ARHGEF16, Rho guanine nucleotide exchange factor 16, Sus scrofa

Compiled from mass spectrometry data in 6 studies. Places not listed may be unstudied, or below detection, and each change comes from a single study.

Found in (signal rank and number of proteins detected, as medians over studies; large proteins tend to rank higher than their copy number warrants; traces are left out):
duodenum | no. 1100 of 3500 (1 study)
kidney | no. 1400 of 3300 (1 study)
stomach pylorus | no. 1400 of 3000 (1 study)
jejunum | no. 1500 of 3500 (1 study)
distal colon | no. 1600 of 3200 (1 study)
stomach fundus | no. 1400 of 2400 (1 study)
pituitary gland | no. 2300 of 6400 (1 study)
pancreatic ductal organoids | no. 3500 of 8300 (1 study)
pancreas | no. 3600 of 6500 (2 studies, 3200 to 4000)